## Scgb2a2, Secretoglobin family 2A member 2, Rattus norvegicus

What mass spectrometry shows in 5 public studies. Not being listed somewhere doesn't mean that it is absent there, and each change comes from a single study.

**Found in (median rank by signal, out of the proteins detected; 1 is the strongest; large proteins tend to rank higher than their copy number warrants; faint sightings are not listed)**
prostate	no. 18 of 3900 (1 study)
urine	no. 23 of 1900 (1 study)
saliva	no. 68 of 360 (1 study)
intestinal fluid	no. 210 of 480 (1 study)

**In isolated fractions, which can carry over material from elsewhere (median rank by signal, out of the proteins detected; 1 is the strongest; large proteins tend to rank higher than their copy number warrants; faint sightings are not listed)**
urine, extracellular vesicles	no. 5 of 410 (1 study)